**Protein abundance in human MCF7 breast cancer cells [1-494 of 3956]**

MCF7 is a human estrogen receptor-positive, luminal-type breast cancer cell line, grown in DMEM/F12 medium with serum. This proteome comes from a small unenriched portion of digested cell lysate, set aside before phosphopeptide enrichment in a study of FGF receptor signalling. Which stimulation condition the portion came from is not stated.

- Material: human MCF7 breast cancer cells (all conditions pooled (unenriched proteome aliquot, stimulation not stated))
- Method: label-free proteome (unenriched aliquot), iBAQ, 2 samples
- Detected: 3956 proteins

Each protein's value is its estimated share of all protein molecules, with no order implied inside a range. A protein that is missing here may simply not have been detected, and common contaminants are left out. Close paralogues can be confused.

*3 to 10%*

- KRT8

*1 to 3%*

- ACTB
- EEF1A1/EEF1A1P5
- ENO1
- GAPDH
- KRT18
- KRT19
- MIF
- PFN1
- PPIA
- TUBA1B
- TUBB4B
- YWHAZ

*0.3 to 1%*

- AGR2
- ALDOA
- CALM2
- CFL1
- CRABP2
- DBI
- EIF4A1
- FIS1
- G6PD
- GPI
- HMGB1/HMGB1P1
- HSP90AA1
- HSP90AB1
- HSPA1B/HSPA1A
- HSPA5
- HSPA8
- HSPB1
- HSPD1
- HSPE1
- LDHA
- LGALS3
- MDH2
- NME2
- NPM1
- PGK1
- PKM
- PPIB
- PRDX1
- PRDX6
- PSME1
- RAN
- RPS8
- RPSA
- SLC25A5
- TPM3
- TUBB
- TXN
- UGDH

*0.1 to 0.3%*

- ABRACL
- ACTN4
- AHCY
- ANP32A
- ANP32B
- APRT
- ARF1/ARF3
- ARHGDIA
- ATIC
- ATP5F1A
- ATP5F1B
- BLVRB
- BOLA2
- CALR
- CANX
- CAPZA1
- CLIC1
- CLTC
- COX6C
- CSTB
- CTSD
- DDT/DDTL
- DDX39B
- ECHDC1
- EEF1A2
- EEF1D
- EEF1G
- EEF2
- EIF5A/EIF5AL1
- EZR
- FBP1
- FKBP4
- FLNA
- GDI2
- GLO1
- H2BC13/H2BC14/H2BC15/…
- H4C1
- HNRNPA2B1
- HNRNPF
- HNRNPK
- HPRT1
- HSD17B10
- HSP90B1
- HSPA9
- IDH2
- ISG15
- LRRC59
- MDH1
- MT-CO2
- MYL6
- NACA
- NCL
- NONO
- NUTF2
- P4HB
- PA2G4
- PARK7
- PCBP2
- PDIA3
- PDIA6
- PEBP1
- PFDN4
- PFKP
- PFN2
- PGAM1
- PHB1
- PHB2
- PNP
- PPA1
- PRDX2
- PRDX3
- PRDX5
- PRKCSH
- PSMA3
- PSMA4
- PSMA7
- PSMB1
- PSMB2
- PSME2
- PTBP1
- PTGES3
- RAB1B
- RACK1
- RPL21
- RPL22
- RPL23A
- RPL27
- RPL27A
- RPL31
- RPL38
- RPL39P5/RPL39
- RPL7
- RPL7A
- RPL9
- RPLP2
- RPS10
- RPS12
- RPS13
- RPS15A
- RPS16
- RPS18
- RPS19
- RPS20
- RPS21
- RPS24
- RPS25
- RPS26/RPS26P11
- RPS28
- RPS3
- RPS7
- RPS9
- S100A13
- SERPINH1
- SET
- SNRPD1
- SNRPD3
- SNRPE
- SRP14
- STIP1
- SUB1
- SUMO2
- TAGLN2
- TBCA
- TKT
- TMED10
- TPD52L2
- TPI1
- TPT1
- TRIM28
- TUFM
- UBA1
- UBE2I
- UBE2N
- VDAC1
- YWHAB
- YWHAE

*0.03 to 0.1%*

- AARS1
- ABHD11
- ACTN1
- ACTR2
- ACTR3
- AHSA1
- AIFM1
- AKR1C1
- AKR1C2
- ANP32E
- AP1B1
- AP2S1
- APEX1
- APMAP
- ARF4
- ARF6
- ARL3
- ARL6IP5
- ARMT1
- ARPC2
- ARPC4
- ASS1
- ATOX1
- ATP1A1
- ATP5F1C
- ATP5F1D
- ATP5ME
- ATP5MG
- ATP5PD
- ATP5PF
- ATP5PO
- BANF1
- BCAP31
- CA2
- CACYBP
- CALU
- CAND1
- CAP1
- CAPN1
- CAPNS1
- CAPZB
- CBR1
- CBX3
- CCNB1
- CCT2
- CCT3
- CCT4
- CCT5
- CCT6A
- CCT7
- CCT8
- CD63
- CD9
- CDC37
- COPE
- COPZ1
- COX4I1
- COX5A
- COX5B
- COX7A2
- CS
- CSE1L
- CYB5A
- CYB5R3
- CYCS
- DAD1
- DARS1
- DDOST
- DDX17
- DECR1
- DNPEP
- DSTN
- DYNLRB1
- ECH1
- ECHS1
- ECI1
- EEF1B2
- EIF2S3/EIF2S3B
- EIF3B
- EIF3F
- EIF4H
- ELOC
- ERH
- ERP29
- ETFA
- ETFB
- FASN
- FAU
- FDPS
- FKBP1A
- FKBP2
- FKBP3
- FLNB
- FUBP1
- FUS
- G3BP1
- GANAB
- GLRX3
- GNB1
- GOT1
- GOT2
- GRB2
- GSN
- GSTK1
- GSTM3
- GSTO1
- H2AC14/H2AC12/H2AJ/…
- HADH
- HADHA
- HADHB
- HARS1
- HDGF
- HINT1
- HK1
- HMGB2
- HMGB3
- HNRNPA0
- HNRNPA1/HNRNPA1L2
- HNRNPAB
- HNRNPC
- HNRNPD
- HNRNPM
- HNRNPU
- HSBP1
- HYOU1
- IDH1
- ILF2
- IMPDH2
- IQGAP1
- ISOC1
- KARS1
- KHDRBS1
- KPNB1
- LAP3
- LMAN2
- LMNA
- LMNB1
- LSM3
- LSM6
- MTHFD1
- MYH9
- MYL12A/MYL12B
- NAP1L1
- NARS1
- NAXE
- NHERF1
- NPEPPS
- NRAS
- NUDT21
- OLA1
- OTUB1
- PABPC1/PABPC3
- PABPN1/BCL2L2
- PAFAH1B2
- PAICS
- PCBD1
- PCBP1
- PCNA
- PDCD6
- PDCD6IP
- PDIA4
- PDXK
- PEA15
- PFDN5
- PFDN6
- PFKL
- PGD
- PGRMC1
- PPM1G
- PPP1CA
- PPP2R1A
- PRDX4
- PSMA1
- PSMA5
- PSMA6
- PSMB3
- PSMB4
- PSMB5
- PSMB6
- PSMD11
- PSMD5
- PYCARD
- PYGB
- RAB10
- RAB11B
- RAB2A
- RAB5C
- RAB6A
- RAB7A
- RABIF
- RAC1
- RAD23B
- RANBP1
- RAP1B/RAP1BL
- RBBP7
- RBM3
- RCC2
- RCN2
- RDX
- REEP5
- RHOA
- RPL10/RPL10L
- RPL10A
- RPL11
- RPL12
- RPL13
- RPL13A
- RPL14
- RPL15
- RPL17
- RPL18
- RPL18A
- RPL19
- RPL23
- RPL24
- RPL26/RPL26L1
- RPL28
- RPL3
- RPL30
- RPL34
- RPL35
- RPL35A
- RPL36
- RPL4
- RPL5
- RPL6
- RPL8
- RPLP0/RPLP0P6
- RPN1
- RPN2
- RPS11
- RPS14
- RPS17
- RPS2
- RPS23
- RPS3A
- RPS4X/RPS4Y2
- RPS5
- RTCB
- RTRAF
- RUVBL1
- RUVBL2
- SAR1A
- SARS1
- SEC22B
- SEPTIN2
- SEPTIN7
- SFN
- SFPQ
- SFXN1
- SH3BGRL
- SHMT2
- SLC25A24
- SLC25A3
- SLC3A2
- SNRPB/SNRPN
- SNRPD2
- SNRPF
- SNRPG/SNRPGP15
- SOD1
- SRM
- SRP9
- SRSF1
- SRSF2
- SRSF3
- SRSF7
- SSB
- SSBP1
- SSR4
- ST13/ST13P5/ST13P4
- STAT1
- SURF4
- SYNCRIP
- TALDO1
- TARDBP
- TCP1
- TECR
- TFRC
- TMBIM6
- TMED9
- TMEM205
- TMX1
- TPD52
- TPD52L1
- TPM4
- TRAP1
- TUBB3
- TXNDC17
- TXNDC5
- TXNRD1
- U2AF2
- UBE2V2
- UBQLN1
- UFM1
- UQCRB
- UQCRC1
- UQCRC2
- UQCRQ
- VAPB
- VCP
- VDAC2
- VIM
- WDR1
- XRCC5
- XRCC6
- YWHAG
- YWHAQ

The luminal epithelial keratins KRT8 and KRT18 are the two most abundant proteins, and KRT19 is close behind, in keeping with the differentiated luminal character of MCF7. The secretory-pathway protein AGR2, typical of estrogen receptor-positive breast cancer, is also high.